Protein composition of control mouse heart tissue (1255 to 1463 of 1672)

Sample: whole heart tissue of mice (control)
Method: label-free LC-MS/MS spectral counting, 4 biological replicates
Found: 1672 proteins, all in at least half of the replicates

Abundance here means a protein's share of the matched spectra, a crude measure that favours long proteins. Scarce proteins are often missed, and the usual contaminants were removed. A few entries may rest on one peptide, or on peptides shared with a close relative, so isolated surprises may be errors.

1255. Mpst (3-mercaptopyruvate sulfurtransferase)  81 ppm
1256. Smap (Small acidic protein)  81 ppm
1257. Psat1 (Phosphoserine aminotransferase)  81 ppm
1258. As3mt (Arsenite methyltransferase)  81 ppm
1259. Cnpy2 (Protein canopy homolog 2)  81 ppm
1260. Gstm5 (Glutathione S-transferase Mu 5)  81 ppm, detected in 3 of 4
1261. Eci2 (Enoyl-CoA delta isomerase 2)  81 ppm, detected in 3 of 4
1262. Gdpd1 (Lysophospholipase D GDPD1)  80 ppm, detected in 3 of 4
1263. Nppa (Natriuretic peptides A)  80 ppm, detected in 3 of 4
1264. Snx2 (Sorting nexin-2)  80 ppm, detected in 3 of 4
1265. Col5a1 (Collagen alpha-1(V) chain)  80 ppm, detected in 3 of 4
1266. Ddx23 (RNA helicase)  80 ppm, detected in 3 of 4
1267. Nup54 (Nuclear pore complex protein Nup54)  80 ppm, detected in 3 of 4
1268. Hcfc1 (Host cell factor 1)  80 ppm, detected in 3 of 4
1269. Gtpbp1 (GTP-binding protein 1)  80 ppm, detected in 3 of 4
1270. Pbxip1 (Pre-B-cell leukemia transcription factor-interacting protein 1)  80 ppm, detected in 3 of 4
1271. Sf3b2 (Splicing factor 3B subunit 2)  80 ppm, detected in 3 of 4
1272. Hbb-y (Hemoglobin subunit epsilon-Y2)  80 ppm, detected in 3 of 4
1273. Gaa (Lysosomal alpha-glucosidase)  80 ppm, detected in 3 of 4
1274. Ube3c (Ubiquitin-protein ligase E3C)  80 ppm, detected in 3 of 4
1275. Ptrh2 (Peptidyl-tRNA hydrolase 2, mitochondrial)  78 ppm, detected in 2 of 4
1276. Itsn1 (Intersectin-1)  78 ppm, detected in 2 of 4
1277. Nt5c2 (Cytosolic purine 5'-nucleotidase)  78 ppm, detected in 2 of 4
1278. Sntb1 (Beta-1-syntrophin)  78 ppm, detected in 2 of 4
1279. Col18a1 (Collagen alpha-1(XVIII) chain)  78 ppm, detected in 2 of 4
1280. Parvb (Beta-parvin)  78 ppm, detected in 2 of 4
1281. Eps15 (Epidermal growth factor receptor substrate 15)  78 ppm, detected in 2 of 4
1282. Mcm2 (DNA replication licensing factor MCM2)  78 ppm, detected in 2 of 4
1283. Timm13 (Mitochondrial import inner membrane translocase subunit Tim13)  78 ppm, detected in 2 of 4
1284. Cops6 (COP9 signalosome complex subunit 6)  78 ppm, detected in 2 of 4
1285. Snx12 (Sorting nexin-12)  78 ppm, detected in 2 of 4
1286. Ankrd1 (Ankyrin repeat domain-containing protein 1)  78 ppm, detected in 2 of 4
1287. Tuba4a (Tubulin alpha-4A chain)  77 ppm
1288. Gfus (GDP-L-fucose synthase)  77 ppm
1289. Sord (Sorbitol dehydrogenase)  77 ppm
1290. Txn (Thioredoxin)  77 ppm
1291. Rpl37a (Large ribosomal subunit protein eL43)  77 ppm, detected in 3 of 4
1292. Memo1 (Protein MEMO1)  77 ppm
1293. Oxnad1 (Oxidoreductase NAD-binding domain-containing protein 1)  77 ppm
1294. Mrpl10 (Large ribosomal subunit protein uL10m)  77 ppm
1295. H2ax (Histone H2AX)  77 ppm
1296. Mff (Mitochondrial fission factor)  77 ppm, detected in 3 of 4
1297. Eml2 (Echinoderm microtubule-associated protein-like 2)  77 ppm, detected in 3 of 4
1298. Rpl13 (Large ribosomal subunit protein eL13)  77 ppm
1299. Prph (Peripherin)  77 ppm, detected in 3 of 4
1300. Mlec (Malectin)  77 ppm
1301. Brd3 (Bromodomain-containing protein 3)  77 ppm, detected in 3 of 4
1302. Zfr (Zinc finger RNA-binding protein)  77 ppm, detected in 3 of 4
1303. Cul3 (Cullin-3)  77 ppm
1304. Srp54 (Signal recognition particle subunit SRP54)  77 ppm
1305. Cul5 (Cullin-5)  77 ppm, detected in 3 of 4
1306. Nudt2 (Bis(5'-nucleosyl)-tetraphosphatase [asymmetrical])  77 ppm
1307. Tkfc (Triokinase/FMN cyclase)  77 ppm
1308. Fntb (Protein farnesyltransferase subunit beta)  77 ppm, detected in 3 of 4
1309. Srsf2 (Serine/arginine-rich splicing factor 2)  77 ppm
1310. Lgmn (Legumain)  77 ppm, detected in 3 of 4
1311. Cox6c (Cytochrome c oxidase subunit 6C)  77 ppm, detected in 3 of 4
1312. Adss2 (Adenylosuccinate synthetase isozyme 2)  77 ppm, detected in 3 of 4
1313. Acss2 (Acetyl-coenzyme A synthetase, cytoplasmic)  77 ppm, detected in 3 of 4
1314. Ran (GTP-binding nuclear protein Ran)  77 ppm, detected in 3 of 4
1315. Galk1 (Galactokinase)  77 ppm, detected in 3 of 4
1316. Pnn (Pinin)  77 ppm, detected in 3 of 4
1317. Nxn (Nucleoredoxin)  77 ppm
1318. Pdcd5 (Programmed cell death protein 5)  77 ppm
1319. Aoc3 (Amine oxidase [copper-containing] 3)  77 ppm
1320. Mypn (Myopalladin)  77 ppm, detected in 3 of 4
1321. Mrps2 (Small ribosomal subunit protein uS2m)  77 ppm
1322. Anxa4 (Annexin A4)  77 ppm, detected in 3 of 4
1323. Clint1 (Clathrin interactor 1)  77 ppm, detected in 3 of 4
1324. Lasp1 (LIM and SH3 domain protein 1)  77 ppm, detected in 3 of 4
1325. Apcs (Serum amyloid P-component)  77 ppm, detected in 3 of 4
1326. Denr (Density-regulated protein)  77 ppm
1327. Rps15a (Small ribosomal subunit protein uS8)  77 ppm, detected in 3 of 4
1328. Surf1 (Surfeit locus protein 1)  77 ppm, detected in 3 of 4
1329. Cyrib (CYFIP-related Rac1 interactor B)  77 ppm
1330. Ythdf3 (YTH domain-containing family protein 3)  77 ppm
1331. Blvra (Biliverdin reductase A)  77 ppm
1332. Abcb7 (Iron-sulfur clusters transporter ABCB7, mitochondrial)  77 ppm
1333. Ctnna3 (Catenin alpha-3)  77 ppm, detected in 3 of 4
1334. Prp4k (Serine/threonine-protein kinase PRP4 homolog)  77 ppm
1335. Eln (Elastin)  77 ppm, detected in 3 of 4
1336. Cpne2 (Copine-2)  77 ppm, detected in 3 of 4
1337. Srsf11 (Serine and arginine-rich-splicing factor 11)  77 ppm
1338. Sirt5 (NAD-dependent protein deacylase sirtuin-5, mitochondrial)  77 ppm
1339. Pfdn2 (Prefoldin subunit 2)  77 ppm
1340. Tnfaip8 (Tumor necrosis factor alpha-induced protein 8)  77 ppm
1341. Naxe (NAD(P)H-hydrate epimerase)  77 ppm
1342. Fen1 (Flap endonuclease 1)  77 ppm
1343. Srsf3 (Serine/arginine-rich splicing factor 3)  77 ppm, detected in 3 of 4
1344. Hectd4 (HECT domain E3 ubiquitin protein ligase 4)  77 ppm
1345. Gng2 (Guanine nucleotide-binding protein G(I)/G(S)/G(O) subunit gamma-2)  77 ppm
1346. Serpina3k (Serine protease inhibitor A3K)  77 ppm, detected in 3 of 4
1347. Zc3h4 (Zinc finger CCCH domain-containing protein 4)  77 ppm
1348. Eif2a (Eukaryotic translation initiation factor 2A)  77 ppm, detected in 3 of 4
1349. Sugt1 (Protein SGT1 homolog)  77 ppm, detected in 3 of 4
1350. Ap1s1 (AP-1 complex subunit sigma-1A)  77 ppm, detected in 3 of 4
1351. Tbce (Tubulin-specific chaperone E)  77 ppm, detected in 3 of 4
1352. Ogn (Mimecan)  77 ppm, detected in 3 of 4
1353. Ppp1r14b (Protein phosphatase 1 regulatory subunit 14B)  77 ppm, detected in 3 of 4
1354. Ppp4r2 (Serine/threonine-protein phosphatase 4 regulatory subunit 2)  77 ppm, detected in 3 of 4
1355. Lgalsl (Galectin-related protein)  77 ppm, detected in 3 of 4
1356. Rrm2 (Ribonucleoside-diphosphate reductase subunit M2)  77 ppm, detected in 3 of 4
1357. Efhd1 (EF-hand domain-containing protein D1)  77 ppm, detected in 3 of 4
1358. Myl12a (Myosin, light chain 12A, regulatory, non-sarcomeric)  77 ppm, detected in 3 of 4
1359. Pip4p2 (Type 2 phosphatidylinositol 4,5-bisphosphate 4-phosphatase)  77 ppm
1360. Tbc1d15 (TBC1 domain family member 15)  77 ppm
1361. Cyp51a1 (Lanosterol 14-alpha demethylase)  77 ppm, detected in 3 of 4
1362. Nudt3 (Diphosphoinositol polyphosphate phosphohydrolase 1)  77 ppm
1363. Raver1 (Ribonucleoprotein PTB-binding 1)  77 ppm, detected in 3 of 4
1364. Nol3 (Nucleolar protein 3)  77 ppm, detected in 3 of 4
1365. Cul1 (Cullin-1)  77 ppm, detected in 3 of 4
1366. Pank4 (4'-phosphopantetheine phosphatase)  77 ppm, detected in 3 of 4
1367. Raly (RNA-binding protein Raly)  77 ppm
1368. Ndufa11 (NADH dehydrogenase [ubiquinone] 1 alpha subcomplex subunit 11)  77 ppm, detected in 3 of 4
1369. Cd81 (CD81 antigen)  77 ppm
1370. Cox7a1 (Cytochrome c oxidase subunit 7A1, mitochondrial)  77 ppm
1371. Tns3 (Tensin-3)  77 ppm
1372. Drg2 (Developmentally-regulated GTP-binding protein 2)  77 ppm
1373. Ppm1b (Protein phosphatase 1B)  77 ppm
1374. Ugdh (UDP-glucose 6-dehydrogenase)  77 ppm, detected in 3 of 4
1375. Nars2 (Asparaginyl-tRNA synthetase)  77 ppm
1376. Ifitm3 (Interferon-induced transmembrane protein 3)  77 ppm, detected in 3 of 4
1377. Auh (Methylglutaconyl-CoA hydratase, mitochondrial)  77 ppm
1378. Nit1 (Deaminated glutathione amidase)  77 ppm
1379. Anxa7 (Annexin A7)  77 ppm
1380. Itpa (Inosine triphosphate pyrophosphatase)  77 ppm
1381. Efr3a (Protein EFR3 homolog A)  77 ppm, detected in 3 of 4
1382. Hat1 (Histone acetyltransferase type B catalytic subunit)  77 ppm
1383. Fadd (FAS-associated death domain protein)  77 ppm
1384. Hypk (Huntingtin-interacting protein K)  77 ppm, detected in 3 of 4
1385. Nans (N-acetylneuraminate-9-phosphate synthase)  77 ppm, detected in 3 of 4
1386. Twf1 (Twinfilin-1)  77 ppm
1387. Mms19 (MMS19 nucleotide excision repair protein homolog)  77 ppm
1388. Diablo (Diablo IAP-binding mitochondrial protein)  77 ppm
1389. Pspc1 (Paraspeckle component 1)  77 ppm
1390. Ppa1 (Inorganic pyrophosphatase)  77 ppm
1391. Ptma (Prothymosin alpha)  77 ppm, detected in 3 of 4
1392. Vta1 (Vacuolar protein sorting-associated protein VTA1 homolog)  77 ppm, detected in 3 of 4
1393. Dynlt1 (Dynein light chain Tctex-type 1)  77 ppm
1394. Lmcd1 (LIM and cysteine-rich domains protein 1)  77 ppm, detected in 3 of 4
1395. Ppp1cb (Serine/threonine-protein phosphatase PP1-beta catalytic subunit)  77 ppm
1396. Mtdh (Protein LYRIC)  77 ppm
1397. Endog (Endonuclease G, mitochondrial)  77 ppm
1398. Sh3bgrl (Adapter Sh3bgrl)  77 ppm
1399. Nit2 (Omega-amidase NIT2)  77 ppm
1400. Mtfr1l (Mitochondrial fission regulator 1-like)  77 ppm, detected in 3 of 4
1401. Ndufa4 (Cytochrome c oxidase subunit NDUFA4)  77 ppm
1402. Anxa11 (Annexin A11)  77 ppm, detected in 3 of 4
1403. Fam114a2 (Protein FAM114A2)  77 ppm, detected in 3 of 4
1404. Rpl23a (Large ribosomal subunit protein uL23)  77 ppm
1405. Farsa (Phenylalanine--tRNA ligase alpha subunit)  77 ppm, detected in 3 of 4
1406. Tmtc3 (Protein O-mannosyl-transferase TMTC3)  77 ppm, detected in 3 of 4
1407. Lsm4 (U6 snRNA-associated Sm-like protein LSm4)  77 ppm, detected in 3 of 4
1408. Get4 (Golgi to ER traffic protein 4 homolog)  77 ppm
1409. Dcun1d1 (DCN1-like protein 1)  77 ppm, detected in 3 of 4
1410. Q6PIU9 (Uncharacterized protein FLJ45252 homolog)  77 ppm
1411. Afdn (Afadin)  77 ppm, detected in 3 of 4
1412. Trip12 (E3 ubiquitin-protein ligase TRIP12)  77 ppm
1413. Timm9 (Mitochondrial import inner membrane translocase subunit Tim9)  77 ppm
1414. Chchd3 (MICOS complex subunit Mic19)  77 ppm
1415. Snrpa1 (U2 small nuclear ribonucleoprotein A')  77 ppm
1416. Tomm7 (Mitochondrial import receptor subunit TOM7 homolog)  77 ppm, detected in 3 of 4
1417. Rer1 (Protein RER1)  77 ppm, detected in 3 of 4
1418. Rap1b (Ras-related protein Rap-1b)  77 ppm
1419. Csnk2a1 (Casein kinase II subunit alpha)  77 ppm, detected in 3 of 4
1420. Ap1m1 (AP-1 complex subunit mu-1)  77 ppm, detected in 3 of 4
1421. Snca (Alpha-synuclein)  77 ppm
1422. Rplp1 (Large ribosomal subunit protein P1)  77 ppm
1423. Ndufs4 (NADH dehydrogenase [ubiquinone] iron-sulfur protein 4, mitochondrial)  77 ppm, detected in 3 of 4
1424. Mrpl21 (Large ribosomal subunit protein bL21m)  77 ppm, detected in 3 of 4
1425. Tsnax (Translin-associated protein X)  77 ppm
1426. Vps29 (Vacuolar protein sorting-associated protein 29)  77 ppm
1427. Ier3ip1 (Immediate early response 3-interacting protein 1)  77 ppm, detected in 3 of 4
1428. Rab5c (Ras-related protein Rab-5C)  77 ppm, detected in 3 of 4
1429. Eif4a3l1 (RNA helicase)  77 ppm
1430. Tstd3 (Thiosulfate sulfurtransferase/rhodanese-like domain-containing protein 3)  77 ppm, detected in 3 of 4
1431. Col6a1 (Collagen alpha-1(VI) chain)  77 ppm, detected in 3 of 4
1432. Pbx1 (Pre-B-cell leukemia transcription factor 1)  77 ppm, detected in 3 of 4
1433. Anp32a (Acidic leucine-rich nuclear phosphoprotein 32 family member A)  77 ppm, detected in 3 of 4
1434. Psma7 (Proteasome subunit alpha type-7)  77 ppm, detected in 3 of 4
1435. Stam (Signal transducing adapter molecule 1)  77 ppm, detected in 3 of 4
1436. Cpne1 (Copine-1)  77 ppm, detected in 3 of 4
1437. Scpep1 (Retinoid-inducible serine carboxypeptidase)  77 ppm, detected in 3 of 4
1438. Vps37b (Vacuolar protein sorting-associated protein 37B)  77 ppm, detected in 3 of 4
1439. Dhodh (Dihydroorotate dehydrogenase (quinone), mitochondrial)  77 ppm, detected in 3 of 4
1440. Pdcd10 (Programmed cell death protein 10)  77 ppm, detected in 3 of 4
1441. Oxr1 (Oxidation resistance protein 1)  77 ppm, detected in 3 of 4
1442. Hdac6 (Protein deacetylase HDAC6)  77 ppm, detected in 3 of 4
1443. Tgfb1i1 (Transforming growth factor beta-1-induced transcript 1 protein)  77 ppm, detected in 3 of 4
1444. Mrps9 (Small ribosomal subunit protein uS9m)  77 ppm, detected in 3 of 4
1445. Osbpl1a (Oxysterol-binding protein-related protein 1)  77 ppm, detected in 3 of 4
1446. Ube4b (Ubiquitin conjugation factor E4 B)  77 ppm, detected in 3 of 4
1447. Xrn2 (5'-3' exoribonuclease 2)  77 ppm, detected in 3 of 4
1448. Mical1 ([F-actin]-monooxygenase MICAL1)  77 ppm, detected in 3 of 4
1449. Mrpl16 (Large ribosomal subunit protein uL16m)  77 ppm, detected in 3 of 4
1450. Fkbp2 (Peptidyl-prolyl cis-trans isomerase FKBP2)  77 ppm, detected in 3 of 4
1451. Ilvbl (2-hydroxyacyl-CoA lyase 2)  77 ppm, detected in 3 of 4
1452. Tomm34 (Mitochondrial import receptor subunit TOM34)  77 ppm, detected in 3 of 4
1453. Polr2m (DNA-directed RNA polymerase II subunit GRINL1A)  77 ppm, detected in 3 of 4
1454. Sh3gl1 (Endophilin-A2)  77 ppm, detected in 3 of 4
1455. Cpox (Oxygen-dependent coproporphyrinogen-III oxidase, mitochondrial)  77 ppm, detected in 3 of 4
1456. Hmgn5 (High mobility group nucleosome-binding domain-containing protein 5)  77 ppm, detected in 3 of 4
1457. Usp14 (Ubiquitin carboxyl-terminal hydrolase 14)  77 ppm, detected in 3 of 4
1458. Spg7 (Mitochondrial inner membrane m-AAA protease component paraplegin)  77 ppm, detected in 3 of 4
1459. Dut (Deoxyuridine 5'-triphosphate nucleotidohydrolase)  77 ppm, detected in 3 of 4
1460. Vcan (Versican core protein)  77 ppm, detected in 3 of 4
1461. Slain2 (SLAIN motif-containing protein 2)  77 ppm, detected in 3 of 4
1462. Copz1 (Coatomer subunit zeta-1)  77 ppm, detected in 3 of 4
1463. Epb41 (Protein 4.1)  77 ppm, detected in 3 of 4